# Rattus norvegicus Ppp1r18, RGD1309543 protein

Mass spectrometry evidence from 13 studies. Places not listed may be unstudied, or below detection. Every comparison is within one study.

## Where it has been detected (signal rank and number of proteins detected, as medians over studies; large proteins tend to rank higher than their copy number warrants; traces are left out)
bone marrow mesenchymal stromal cells  no. 2400 of 7300 (1 study)
cardiomyocytes  no. 2000 of 4700 (2 studies, 2000 to 2100)
heart primordium  no. 2700 of 7200 (1 study)
primitive heart tube  no. 2700 of 7100 (1 study)
lung  no. 2300 of 5100 (1 study)
thymus  no. 2500 of 3800 (1 study)
heart  no. 3500 of 6700 (1 study)
hippocampus  no. 4400 of 7300 (2 studies, 3200 to 5500)
cultured neuronal cells  no. 4300 of 6300 (1 study)
frontal cortex  no. 4600 of 6700 (1 study)
neurointermediate lobe of pituitary  no. 5300 of 7800 (1 study)

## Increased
NHE6 knockout vs wild type — hippocampus of 8.5-month-old male rats — 1.4x (n=7)
Tbx18 transduction vs GFP transduction — neonatal rat ventricular myocytes in culture — 1.9x (n=5)

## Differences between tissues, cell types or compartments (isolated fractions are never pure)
lung vs kidney — Rattus norvegicus — 2.1x higher (n=4)